Glutamyl-prolyl-tRNA synthetase (EPRS), Gallus gallus [A0A3Q2TSP8]

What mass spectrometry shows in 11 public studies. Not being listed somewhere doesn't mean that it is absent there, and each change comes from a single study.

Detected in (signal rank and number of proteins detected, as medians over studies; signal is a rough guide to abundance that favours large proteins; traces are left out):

- bursa of Fabricius (Gallus gallus with Reticuloendotheliosis virus)  no. 21 of 5600 (1 study)
- embryonic fibroblasts  no. 69 of 2300 (1 study)
- DT40 cells  no. 120 of 5100 (2 studies, 100 to 130)
- midbrain  no. 260 of 5800 (1 study)
- skeletal muscle  no. 150 of 1000 (1 study)
- chondrogenic micromass culture  no. 420 of 5900 (1 study)
- brain  no. 450 of 6300 (1 study)
- liver  no. 420 of 3300 (2 studies, 240 to 600)
- breast muscle  no. 370 of 1300 (1 study)

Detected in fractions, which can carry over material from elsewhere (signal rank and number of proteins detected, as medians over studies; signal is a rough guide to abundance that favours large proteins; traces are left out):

- pectoralis major muscle, sarcoplasmic reticulum  no. 420 of 1700 (1 study)
- DT40 cells, chromatin  no. 940 of 4200 (1 study)

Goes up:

- day 15 vs day 1 of chondrogenic culture [chondrogenic micromass cultures from chicken embryonic limb bud chondroprogenitor cells]: 1.8× (n=3)